Paxip1 (PAX-interacting protein 1) in Rattus norvegicus [A0ABK0LRR2]

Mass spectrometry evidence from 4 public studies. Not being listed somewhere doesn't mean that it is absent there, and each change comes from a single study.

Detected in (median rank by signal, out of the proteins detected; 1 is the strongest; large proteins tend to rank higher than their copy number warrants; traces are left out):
- neocortex  no. 2200 of 3300 (1 study)
- INS-1E cells  no. 4200 of 10000 (1 study)
- heart primordium  no. 4000 of 7200 (1 study)
- primitive heart tube  no. 4700 of 7100 (1 study)

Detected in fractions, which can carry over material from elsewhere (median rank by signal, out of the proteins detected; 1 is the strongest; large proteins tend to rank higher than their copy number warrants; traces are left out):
- INS-1E cells, membranes  no. 2300 of 9300 (1 study)

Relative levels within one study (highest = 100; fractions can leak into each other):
- fractions of INS-1E cells: membranes 100, whole 42, nucleus 32, cytoplasm 13

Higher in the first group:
- colonic epithelial cells isolated from male Wistar Munich rats; bile acid diet (1% w/w, 10 days) vs control diet: 1.3× (n=5)

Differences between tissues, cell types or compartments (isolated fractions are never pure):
- Rattus norvegicus INS-1E cells; cytoplasm vs total lysate: 4.7× lower (n=3)
- Rattus norvegicus INS-1E cells; membrane fraction vs total lysate: 1.9× higher (n=3)